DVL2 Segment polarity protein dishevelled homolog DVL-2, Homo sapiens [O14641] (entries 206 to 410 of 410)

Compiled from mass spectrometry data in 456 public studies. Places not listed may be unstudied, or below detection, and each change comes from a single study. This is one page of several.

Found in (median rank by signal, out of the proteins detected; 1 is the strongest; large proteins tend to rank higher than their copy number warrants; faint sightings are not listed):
THP-1 cells [no. 4000 of 6200 (3 studies, 2600 to 4900)]
breast [no. 3900 of 5900 (1 study)]
Ewing sarcoma xenograft tumors (Homo sapiens with Mus musculus) [no. 3800 of 5600 (1 study)]
HFFF-TERT fibroblasts (Homo sapiens with human cytomegalovirus) [no. 3900 of 5800 (1 study)]
MM.1S cells [no. 4700 of 8300 (1 study)]
MV4-11 cells [no. 4400 of 7400 (3 studies, 2300 to 5500)]
lung tumor [no. 4200 of 6800 (2 studies, 3700 to 4800)]
TEX cells [no. 4200 of 6800 (1 study)]
HPAC cells [no. 4000 of 6100 (1 study)]
colorectal tumor [no. 5200 of 10000 (1 study)]
A375R cells [no. 3900 of 5600 (1 study)]
LNCaP cells [no. 4500 of 7700 (2 studies, 4100 to 5000)]
LS1034 cells [no. 4600 of 7900 (1 study)]
Caco-2 cells [no. 4500 of 7400 (1 study)]
HCCLM3 cells [no. 4000 of 5800 (1 study)]
kidney endothelial cells [no. 4800 of 8500 (1 study)]
CD34+ hematopoietic stem/progenitor cells [no. 4400 of 7000 (1 study)]
transplanted colon organoids [no. 4300 of 6700 (1 study)]
breast tumor [no. 4300 of 6700 (1 study)]
UT-7 cells [no. 4000 of 5900 (1 study)]
Caco-2 cells (Homo sapiens with Severe acute respiratory syndrome coronavirus 2) [no. 4500 of 7400 (1 study)]
lung endothelial cells [no. 4800 of 8500 (1 study)]
lung [no. 5200 of 9800 (2 studies, 4900 to 5500)]
VL-17A cells [no. 4100 of 6100 (1 study)]
HT-29 cells [no. 4800 of 8300 (4 studies, 3200 to 6100)]
LPS141 cells [no. 4300 of 6600 (1 study)]
cultured cancer cells [no. 4800 of 8300 (1 study)]
MCF10A cells [no. 4900 of 8400 (2 studies, 4700 to 5000)]
JJN-3 cells [no. 4900 of 8400 (1 study)]
Huh7 cells (Homo sapiens with Severe acute respiratory syndrome coronavirus 2) [no. 4600 of 7600 (1 study)]
brain endothelial cells [no. 4900 of 8500 (1 study)]
iPSC-derived neural cells [no. 4900 of 8300 (1 study)]
medulloblastoma [no. 4700 of 7700 (2 studies, 4300 to 5100)]
Ramos cells [no. 4400 of 6700 (2 studies, 4200 to 4600)]
D283 Med cells [no. 5300 of 9600 (1 study)]
SK-N-BE(2) cells [no. 4700 of 7600 (1 study)]
H1299 cells [no. 4700 of 7500 (2 studies, 4500 to 4900)]
AsPC-1 cells [no. 4500 of 6700 (1 study)]
1BR3-hTERT cells [no. 4700 of 7400 (1 study)]
PC-3 cells [no. 5000 of 8300 (2 studies)]
synovial membrane [no. 4600 of 7000 (1 study)]
valve interstitial cells [no. 4800 of 7600 (1 study)]
lymphoma cell lines [no. 5300 of 9100 (1 study)]
A673 cells [no. 4400 of 6300 (1 study)]
colorectal cancer organoids [no. 4400 of 6400 (1 study)]
MIA PaCa-2 cells [no. 4600 of 6800 (3 studies, 3900 to 5900)]
HepG2 cells [no. 5100 of 8200 (9 studies, middle half 4300 to 5400)]
aortic endothelial cells [no. 5200 of 8600 (1 study)]
WM239A cells [no. 4700 of 7200 (1 study)]
blood outgrowth endothelial cells [no. 5100 of 8300 (1 study)]
22Rv1 cells [no. 4600 of 6700 (3 studies, 3400 to 5000)]
Flp-In T-REx 293 cells [no. 5200 of 8300 (1 study)]
ARPE-19 cells [no. 5100 of 8300 (1 study)]
Ewing sarcoma cells [no. 4800 of 7300 (1 study)]
iPSC-derived midbrain dopaminergic neurons [no. 4700 of 6800 (2 studies, 4300 to 5000)]
VCaP cells [no. 4800 of 7100 (1 study)]
KYSE-270 cells [no. 5200 of 8300 (1 study)]
iPSC-derived retinal pigment epithelium [no. 5000 of 7600 (1 study)]
Calu-3 cells (Homo sapiens with Severe acute respiratory syndrome coronavirus 2) [no. 4900 of 7400 (1 study)]
iPSC-derived endothelial cells [no. 4700 of 6700 (1 study)]
medulloblastoma tumor [no. 5200 of 8300 (1 study)]
EBC-1 cells [no. 4800 of 7100 (1 study)]
Calu-3 cells [no. 4900 of 7400 (1 study)]
pancreatic cancer cells [no. 4800 of 7000 (2 studies, 4300 to 5300)]
cardiac endothelial cells [no. 5300 of 8400 (1 study)]
SU.86.86 cells [no. 5100 of 7900 (1 study)]
iPSC-derived macrophages [no. 5600 of 9100 (1 study)]
MEG-01 cells [no. 5000 of 7400 (1 study)]
liver endothelial cells [no. 5400 of 8400 (1 study)]
BLM cells [no. 5200 of 7700 (1 study)]
SK-MEL-147 cells [no. 5300 of 8000 (1 study)]
PSN1 cells [no. 5600 of 8900 (1 study)]
endothelial colony forming cells [no. 5500 of 8300 (1 study)]
OPM-2 cells [no. 5600 of 8100 (1 study)]

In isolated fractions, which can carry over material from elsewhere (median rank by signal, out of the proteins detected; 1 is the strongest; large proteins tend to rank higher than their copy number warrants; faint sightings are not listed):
fibroblasts, cytosol [no. 1100 of 6100 (1 study)]
fibroblasts, cytosol (Homo sapiens with Murine respirovirus) [no. 1300 of 5900 (1 study)]

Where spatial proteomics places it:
cytosol [U2OS cells, NCI-H2009 cells, HEK293 cells, SGBS adipocytes, SGBS preadipocytes, A549 cells]

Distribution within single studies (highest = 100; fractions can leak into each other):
MDA-MB-157 cells 100, CAL-51 cells 89, SUM149PT cells 82, HCC1143 cells 73, down to T47D cells 49
380 cells 100, KARPAS-45 cells 88, 697 cells 87, RCH-ACV cells 74, down to ALL-SIL cells 38
COR-L24 cells 100, SU.86.86 cells 33, KYSE-270 cells 33, TT cells 23
CAL-33 cells 100, Jurkat cells 86, HEK293T cells 86, SK-N-AS cells 40
HLF cells 100, Hep3B cells 83, PH5CH hepatocytes 76, HLE cells 74, down to Huh7 cells 32
NCI-H1975 cells 100, Jurkat cells 69, NCI-H2030 cells 60, LPS141 cells 56, down to A431 cells 29
PANC-1 cells 100, SW1990 cells 62, HPAC cells 47, AsPC-1 cells 39, down to Panc 10.05 cells 15
HLF cells 100, Hep3B cells 84, PH5CH cells 76, HLE cells 74, down to Huh7 cells 32
GIN28 cells membranes 100, GIN8 cells membranes 69
A2780 cells 100, ES-2 cells 93, NIH:OVCAR-3 cells 90, IGROV1 cells 78, down to KURAMOCHI cells 49
fractions of neural stem cells: cytosol 100, whole 80, nucleus 48

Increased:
human A1847 ovarian cancer cells | dBET6-resistant vs parental | 1.6× (n=4)
human A549 lung adenocarcinoma cells pre-treated with interferon alpha | RTCB knockout vs non-targeting control, both pre-treated with interferon alpha | quantified only in RTCB KO (n=4)
human BT-549 breast cancer cells vs human MCF-10A breast epithelial cells | BT-549 triple-negative breast cancer cells vs non-tumorigenic MCF-10A cells | 3.1× (n=9)
primary human coronary artery endothelial cells cultured for 7 days | 1% O2 vs 20% O2 for 7 days | quantified only in 1% O2 (n=5)
crude chromatin fraction of human HEK293 cells | heat shock vs control | 3.1× (n=3)
crude chromatin fraction of human HEK293 cells | heat shock followed by recovery vs control | 2.5× (n=3)
human HEK293 cells | MRPS27 knockout vs wild type | 1.6× (n=4)
human HEK293 wild-type cells | hypoxia (1% O2, 1 week) vs normoxia (21% O2) | 2.1× (n=3)
proliferative early-passage human IMR90 lung fibroblasts | serum starvation (0.01% FBS, 1 day) vs complete medium | 1.9× (n=3)
H9 human embryonic stem cells differentiating into induced neurons by NGN2 induction | day 8 vs day 0 of neuronal differentiation | 1.5× (n=2)
H9 human embryonic stem cells differentiating into induced neurons by NGN2 induction | day 10 vs day 0 of neuronal differentiation | 1.9× (n=2)
human induced pluripotent stem cells 201B7 vs human dermal fibroblasts HDF1388 in culture | iPSC 201B7 vs parental dermal fibroblasts | 2.1× (n=3)
kidney organoids differentiated from human induced pluripotent stem cells | day 34 vs day 22 of differentiation | 1.7× (n=3)
human MCF-7 breast cancer cells | 3T3-L1A-derived extracellular vesicles (2 µg/ml, 48 h) vs untreated | 1.6× (n=9)
human MDA-MB-231 breast cancer cells vs human MCF-10A breast epithelial cells | MDA-MB-231 triple-negative breast cancer cells vs non-tumorigenic MCF-10A cells | 2.5× (n=9)
human OE33 oesophageal adenocarcinoma cells | radioresistant OE33R vs parental radiosensitive OE33P | 1.5× (n=4)
human ReNcell neural stem cells differentiated into neurons | day 8 vs day 0 of neuronal induction, 2D culture | 1.3× (n=2)
human ReNcell neural stem cells differentiated into neurons | day 8 vs day 0 of neuronal induction, 3D culture | 1.3× (n=2)
human ReNcell neural stem cells differentiated into neurons | day 18 vs day 0 of neuronal induction, 3D culture | 1.3× (n=2)
human SH-SY5Y neuroblastoma cells | differentiated vs undifferentiated, wild type | 1.6× (n=3)
human U251 glioblastoma cells under continuous temozolomide treatment | temozolomide for 6 days vs untreated | 1.6× (n=5)

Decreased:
surgically resected breast tissue from patients with triple-negative breast cancer | triple-negative breast tumor vs matched adjacent non-tumor tissue | 1.7× (n=9)
10-week cortical organoids differentiated from human induced pluripotent stem cells vs human induced pluripotent stem cells (UCLiOO017-A-1 line) | cortical organoids (IDMA medium) vs undifferentiated iPSCs | 1.8× (n=3)
10-week cortical organoids differentiated from human induced pluripotent stem cells vs human induced pluripotent stem cells (UCLiOO017-A-1 line) | cortical organoids (BrainPhys medium) vs undifferentiated iPSCs | 3.3× (n=3)
human GSC456 glioblastoma stem cells | YRDC knockdown vs control knockdown, both in high threonine medium | 1.3× (n=4)
human HEK293 cells | MFN2-FLAG re-expression vs MFN2 knockout | 1.5× (n=5)
human HEK293 cells | COX6B1 knockout vs wild type | 1.6× (n=3)
human HEK293T cells | MG132 vs DMSO in cysteine-free medium | 1.6× (n=4)
human HFF-1 foreskin fibroblasts | HCMV infection (72 h) vs mock, in wild-type cells | 1.6× (n=4)
proliferative early-passage human IMR90 lung fibroblasts | DMAG-17 (3 days) vs untreated | 1.6× (n=3)
H9 human embryonic stem cells differentiating into induced neurons by NGN2 induction | day 1 vs day 0 of neuronal differentiation | 1.7× (n=2)
H9 human embryonic stem cells differentiating into induced neurons by NGN2 induction | day 2 vs day 0 of neuronal differentiation | 1.6× (n=2)
human iPSC-derived cells carrying doxycycline-inducible NGN2, cultured feeder-free | day 7 of neuronal induction vs undifferentiated iPSCs | 1.6× (n=3)
human iPSC-derived cells carrying doxycycline-inducible NGN2, cultured feeder-free | day 14 of neuronal induction vs undifferentiated iPSCs | 1.7× (n=3)
human KOLF2.1J iPSCs differentiated into neurons in culture | day 7 of neuronal differentiation vs undifferentiated iPSCs | 1.5× (n=5)
human KOLF2.1J iPSCs differentiated into neurons in culture | day 10 of neuronal differentiation vs undifferentiated iPSCs | 1.6× (n=5)
human KOLF2.1J iPSCs differentiated into neurons in culture | day 14 of neuronal differentiation vs undifferentiated iPSCs | 2.2× (n=5)
human KOLF2.1J iPSCs differentiated into neurons in culture | day 21 of neuronal differentiation vs undifferentiated iPSCs | 2.2× (n=5)
human KOLF2.1J iPSCs differentiated into neurons in culture | day 28 of neuronal differentiation vs undifferentiated iPSCs | 2.8× (n=5)
human Ff-I01 iPSCs differentiated into hepatocyte-like cells in 2D culture | day 17 of differentiation vs day 0 iPSCs | 2.1× (n=2)
human jejunal enteroids derived from adult stem cells | basal-out suspension culture vs Matrigel culture, both in differentiation medium for 6 days | 4.3× (n=4)
human jejunal enteroids derived from adult stem cells | apical-out suspension culture vs Matrigel culture, both in differentiation medium for 6 days | 3.8× (n=4)
human MCF7 breast cancer cells | tamoxifen-resistant (TAMR) vs parental, both serum-starved and unstimulated | 1.7× (n=3)
human MHH-ES-1 Ewing sarcoma cells with doxycycline-inducible EWSR1-FLI1 shRNA | doxycycline-induced EWSR1-FLI1 knockdown vs untreated | 2.4× (n=3)
iPSC-derived neural stem cells from human donors | 3D neurosphere culture vs 2D monolayer culture | 1.5× (n=5)
human PaTu-8902 pancreatic cancer cells | 500 nM brequinar (7 days) vs DMSO | 1.3× (n=3)
human PaTu-8902 pancreatic cancer cells | 5 uM brequinar (7 days) vs DMSO | 1.8× (n=3)
human RPE1 cells arrested in G1 with palbociclib | palbociclib alone (enlarged) vs palbociclib plus Torin1 for 6 days | 1.7× (n=3)
in vitro differentiated human SGBS adipocytes | 10 µM TBBPA vs DMSO (8 days) | 1.7× (n=4)
intact dorsal forebrain-enriched telencephalic organoids grown from human H9 embryonic stem cells | day 60 vs day 40 | 1.3× (n=3)
intact dorsal forebrain-enriched telencephalic organoids grown from human H9 embryonic stem cells | day 90 vs day 60 | 1.4× (n=3)
human UM-Chor1 chordoma cells expressing Cas9 | TBXT-inhibiting DARPin D4 vs control DARPin E3_5, both with non-targeting sgRNA | 2× (n=3)
human UM-Chor1 chordoma cells expressing Cas9 | TBXT-inhibiting DARPin D4 vs control DARPin E3_5, both with IGFBP3 knockout | 1.8× (n=3)

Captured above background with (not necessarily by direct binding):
streptavidin pull-downs of biotinylated proteins from human AD-293 cells transiently expressing BirA* fusions, grown with biotin | BirA*-TLK2 pull-down vs BirA* alone | 3.1× (n=9)
miniTURBO proximity-labeling pull-downs from human cells stably expressing HA-miniTURBO constructs | C-terminally tagged ULK1 proximity labeling vs HA-miniTURBO-GFP | 2.1× (n=3)
anti-HA pull-downs from human cultured cells arrested in mitosis with nocodazole and treated with BI-2536 | PLK1-3HA pull-down vs control pull-down | 31× (n=6)
streptavidin bead pull-downs from lysates of differentiated human KM571 muscle cells | 2'MOE phosphorothioate SSO pull-down vs beads alone | quantified only in 2'MOE SSO (n=3)
streptavidin pull-downs of BioID-labelled proteins from human Flp-In T-REx 293 cells | PIH1D1 BioID vs EGFP BioID, starvation | 2.2× (n=3)
streptavidin pull-downs of BioID-labelled proteins from human Flp-In T-REx 293 cells | UXT BioID vs EGFP BioID, with FBS | 7.7× (n=3)
streptavidin pull-downs of BioID-labelled proteins from human Flp-In T-REx 293 cells | UXT BioID vs EGFP BioID, starvation | 7.7× (n=3)
streptavidin pull-downs of biotinylated proteins from human Flp-In T-REx 293 cells expressing FLAG-TurboID constructs | FLAG-TurboID-UPF1 vs FLAG-TurboID alone, in SMG7 knockout cells with SMG5 knockdown | quantified only in UPF1 KO+SMG5 KD (n=3)
BioID proximity-labeling pull-downs from human Flp-In T-REx 293 cells | BirA-ADAR1 p150 vs BirA-GFP, untreated | 2.5× (n=3)
BioID proximity-labeling pull-downs from human Flp-In T-REx 293 cells | BirA-ADAR1 p150 vs BirA-GFP, both interferon alpha 2a treated | 2.7× (n=3)
BioID proximity-labeling pull-downs from human Flp-In T-REx 293 cells | BirA-ADAR1 p150 vs BirA-GFP, both poly(I:C) treated | 2× (n=3)
BioID proximity-labeling pull-downs from human Flp-In T-REx 293 cells | BirA-ADAR1 p150 EAA mutant vs BirA-GFP, both interferon alpha 2a treated | 3.5× (n=3)
BioID proximity-labeling pull-downs from human Flp-In T-REx 293 cells | BirA-ADAR1 p150 EAA mutant vs BirA-GFP, both poly(I:C) treated | 3.1× (n=3)
streptavidin pull-downs of biotinylated proteins from human HAP1 cells | TurboID-PARP7 pull-down vs parental cells without TurboID | quantified only in TurboID-PARP7 (n=3)
streptavidin pull-downs of biotinylated proteins from human T-REx Flp-In HEK293 cells expressing Flag-miniTurbo | miniTurbo-NEDD4-1 proximity labeling vs miniTurbo alone | 3.2× (n=2)
anti-GFP pull-downs from human HEK293 cells expressing ZCCHC4-GFP vs anti-GFP pull-downs from human HEK293 cells expressing GFP | ZCCHC4-GFP pull-down vs GFP alone | quantified only in ZCCHC4-GFP (n=6)
streptavidin pull-downs of biotinylated proteins from human HEK293 Flp-In T-REx cells carrying BirA*-FLAG-HDLBP | BirA*-FLAG-HDLBP induced (doxycycline) vs uninduced, both with biotin | 2.4× (n=2)
anti-HA pull-downs from human HEK293 cells | wild-type HA-N-MYC pull-down vs control pull-down | quantified only in WT N-MYC (n=2)
anti-HA pull-downs from human HEK293 cells | P44L HA-N-MYC pull-down vs control pull-down | quantified only in P44L N-MYC (n=2)
anti-Strep pull-downs from human HEK293 Flp-In T-REx cells inducibly expressing SH-tagged bait | SH-SZT2 pull-down (starved) vs SH-GFP pull-down | 12× (n=6)
streptavidin pull-downs of biotinylated proteins from human HEK293 Flp-In T-REx cells expressing FLAG-TurboID constructs | RNPS1 C-terminal deletion-TurboID vs NLS-TurboID control | 4.1× (n=4)
streptavidin pull-downs of biotinylated proteins from human HEK293 Flp-In T-REx cells expressing FLAG-TurboID constructs | RNPS1 RRM-TurboID vs NLS-TurboID control | 3.1× (n=4)
streptavidin pull-downs of biotinylated proteins from human HEK293 Flp-In T-REx cells | BioID2-RPA1 pull-down vs parental cells without bait, untreated | quantified only in RPA1 untreated (n=3)
streptavidin pull-downs of biotinylated proteins from human HEK293 Flp-In T-REx cells | BioID2-RPA3 pull-down vs parental cells without bait, untreated | quantified only in RPA3 untreated (n=3)
anti-FLAG pull-downs from human Flp-In T-REx HEK-293 cells expressing BirA-FLAG-GATAD1 | GATAD1 S102A pull-down vs non-induced control | 2.1× (n=3)
NeutrAvidin pull-downs of biotinylated proteins from human HEK293T cells expressing mitochondria-targeted BioID2 fusions | active ARL5B (Q70L) bait vs BioID2 alone | 2.2× (n=3)
anti-FLAG pull-downs from human HEK293T cells | FLAG-SCRIB pull-down vs control pull-down | 180× (n=9)
streptavidin pull-downs from human HEK293T cells transiently expressing BirA* fusion proteins | BirA*-LSD1 pull-down vs BirA*-NLS | 3.4× (n=3)
streptavidin pull-downs from human HEK293T cells transiently expressing BirA* fusion proteins | HDAC1-BirA* pull-down vs BirA*-NLS | 4.6× (n=3)
streptavidin pull-downs from human HEK293T cells transiently expressing BirA* fusion proteins | BirA*-CoREST1 pull-down vs BirA*-NLS | 3.3× (n=3)
streptavidin pull-downs from human HEK293T cells transiently expressing BirA* fusion proteins | BirA*-PHF21A pull-down vs BirA*-NLS | 4.6× (n=3)
streptavidin pull-downs of biotinylated proteins from human HEK293T cells | N-terminal BirA-PAX3-FOXO1 proximity labelling vs BirA alone | 4.3× (n=4)
streptavidin pull-downs of biotinylated proteins from human HEK293T cells | C-terminal BirA-PAX3-FOXO1 proximity labelling vs BirA alone | 4.4× (n=4)
anti-GFP pull-downs from human HEK293T cells transiently expressing GFP-fusion proteins | GFP-TRIB3 pull-down vs GFP alone | 7.6× (n=3)
anti-GFP pull-downs from human HEK293T cells transiently expressing GFP-fusion proteins | GFP-TRIB3 N-terminal deletion pull-down vs GFP alone | 7.8× (n=3)
anti-GFP pull-downs from human HEK293T cells transiently expressing GFP-fusion proteins | GFP-TRIB3 C-terminal deletion pull-down vs GFP alone | 9.2× (n=3)
streptavidin pull-downs from human HEK293T cells | miniTurbo-CSNK1G1 (30 min biotin) vs miniTurbo-V5 alone (60 min biotin) | quantified only in CK1γ1 bait (n=3)
streptavidin pull-downs from human HEK293T cells | miniTurbo-CSNK1G3 (30 min biotin) vs miniTurbo-V5 alone (60 min biotin) | quantified only in CK1γ3 bait (n=3)
BioID streptavidin pull-downs from human HEK293T cells | TRMT112-BirA* pull-down vs BirA* alone | 2.5× (n=5)
BioID2 streptavidin pull-downs from human HEK293T cells | BioID2-LRRK2 pull-down vs BioID2 tag alone | 5.5× (n=9)
streptavidin pull-downs of biotin-labelled proteins from MALT1-knockout Jurkat cells reconstituted with UltraID constructs | UltraID-MALT1 wild type vs UltraID-P2A-MALT1 control | quantified only in UltraID-MALT1 wt (n=3)
streptavidin BioID pull-downs from human LX-2 hepatic stellate cells | BirA-TAZ pull-down vs BirA empty | quantified only in BirA-TAZ (n=3)
streptavidin pull-downs of biotinylated proteins from human MRC-5/hTERT lung fibroblasts expressing TurboID fusions | IFNAR2-TurboID vs Lyn11-GFP-TurboID, both with IFN-α2 for 20 min | 7.3× (n=3)
XO44 probe pull-downs from human MV4-11 cells | 1 µM XO44 probe vs no probe (DMSO only) | quantified only in Probe only (n=2)
streptavidin pull-downs from human NB4 promyelocytic leukemia cells differentiated with ATRA for 7 days | BirA-KINDLIN3 vs wild type, both with biotin | quantified only in BirA-KINDLIN3 + biotin (n=3)
streptavidin pull-downs of biotinylated proteins from human RPE1 cells stably expressing mCherry-p62 | miniTurbo-mCherry-p62 proximity labelling vs mCherry-p62 without miniTurbo | 2.2× (n=4)
streptavidin pull-downs from human U2OS cells expressing myc-BirA* constructs | myc-BirA*-TLE3 proximity labelling vs myc-BirA* alone | 2.2× (n=2)

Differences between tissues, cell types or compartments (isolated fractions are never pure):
Homo sapiens CD4+ T cells | nucleus vs cytosol, resting cells | 1.7× lower (n=3)
Homo sapiens | fibroblasts vs iPSCs | 1.4× higher (n=3)
Homo sapiens | immortalized HCMEC/D3 cells vs primary HBMVEC | 2.1× higher (n=3)
human HEK293T cells expressing cleavable epitope-tagged REEP5 | microsomes vs cell lysate | 1.5× lower (n=3)
Homo sapiens | HepG2 cells vs PH5CH hepatocytes | 1.8× lower (n=3)
Homo sapiens | KURAMOCHI vs NIHOVCAR3 cells | 1.7× lower (n=6)
human neural stem cells | nucleus vs whole cell input | 1.7× lower (n=4)
human neural stem cells | nucleus vs cytosol | 2.1× lower (n=4)

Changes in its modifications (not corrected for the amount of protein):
S143 phosphorylation (O14641): human ML-1 cells | 10% serum (10 min) vs untreated | 45× lower (n=4)
S169 phosphorylation (O14641): human pluripotent stem cells differentiating into cerebral organoids | 8 days vs 0 min of differentiation | 1.5× higher (n=4)
S211 phosphorylation (O14641): human HMEC-1 microvascular endothelial cells | calcium ionophore-derived EVs (30 min) vs PBS | 2.2× lower (n=3)
S616 phosphorylation (O14641): human PANC-1 pancreatic carcinoma cells | vvDD-IL2 vaccinia virus infection vs mock | 1.6× lower (n=4)
S618 phosphorylation (O14641): human PANC-1 pancreatic carcinoma cells | vvDD-IL2 vaccinia virus infection vs mock | 1.6× lower (n=4)
S620 phosphorylation (O14641): human PANC-1 pancreatic carcinoma cells | vvDD-IL2 vaccinia virus infection vs mock | 1.7× lower (n=4)
Y27 phosphotyrosine (O14641): human TMD8 lymphoma cells expressing BTK | BTK L528W vs wild-type BTK, both DMSO-treated | 1.3× lower (n=2)
Y27 phosphotyrosine (O14641): human TMD8 lymphoma cells expressing BTK | pirtobrutinib vs DMSO in wild-type BTK cells | 1.5× lower (n=2)
Y27 phosphotyrosine (O14641): human TMD8 lymphoma cells expressing BTK | pirtobrutinib vs DMSO in BTK L528W cells | 1.6× lower (n=3)